Title: XP_005665433.3 nexilin isoform X2 in Sus scrofa

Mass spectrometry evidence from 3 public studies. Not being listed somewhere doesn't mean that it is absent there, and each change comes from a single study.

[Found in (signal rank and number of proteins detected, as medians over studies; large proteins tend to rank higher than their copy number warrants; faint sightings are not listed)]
  heart — no. 420 of 1700 (1 study)
  skeletal muscle — no. 680 of 2100 (1 study)
  muscle satellite cells — no. 1000 of 2700 (1 study)
  triceps brachii muscle — no. 620 of 950 (1 study)

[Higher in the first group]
  differentiated vs proliferating, DMD [satellite cells isolated from skeletal muscle of 3-day-old pigs and expanded in culture]: 2.6-fold (n=4)